# Bos taurus SLC25A1 – Tricarboxylate transport protein, mitochondrial

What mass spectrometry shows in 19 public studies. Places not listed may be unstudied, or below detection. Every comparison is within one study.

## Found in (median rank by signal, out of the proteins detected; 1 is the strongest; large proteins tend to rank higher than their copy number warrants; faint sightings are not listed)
- myoblasts	#640 of 4800 (1 study)
- kidney	#710 of 5200 (1 study)
- sperm	#410 of 1700 (3 studies, 400 to 560)
- embryo	#460 of 1700 (1 study)
- 4-6 cell embryo	#470 of 1600 (1 study)
- 8-12 cell embryo	#490 of 1600 (1 study)
- MDBK cells	#740 of 3100 (1 study)
- MDBK cells (Bos taurus with Caprine alphaherpesvirus 1)	#750 of 3100 (1 study)
- granulosa cells	#870 of 4100 (1 study)
- endometrial epithelial cells	#600 of 1700 (1 study)
- blastocyst	#720 of 2200 (2 studies, 670 to 770)
- cumulus cells	#850 of 2100 (1 study)
- oocytes	#540 of 840 (1 study)
- testis	#1300 of 4400 (1 study)
- rumen epithelium	#1100 of 3000 (1 study)
- anterior pituitary	#1200 of 3800 (1 study)
- arcuate nucleus	#1800 of 4300 (1 study)

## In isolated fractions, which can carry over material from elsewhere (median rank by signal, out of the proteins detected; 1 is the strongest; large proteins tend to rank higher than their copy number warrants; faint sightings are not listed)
- heart, mitochondria	#300 of 3500 (1 study)

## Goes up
- corpus luteum of German Fleckvieh dairy cows | estrous cycle day 8-12 vs day 5-7 | 2.3x (n=8)
- primary bovine myoblast lines derived from skeletal muscle and expanded in culture | conventional differentiation medium vs undifferentiated myoblasts in myoblast medium | 2x (n=2)

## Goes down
- corpus luteum of German Fleckvieh dairy cows | pregnancy month >7 vs month 1-2 | 2.1x (n=8)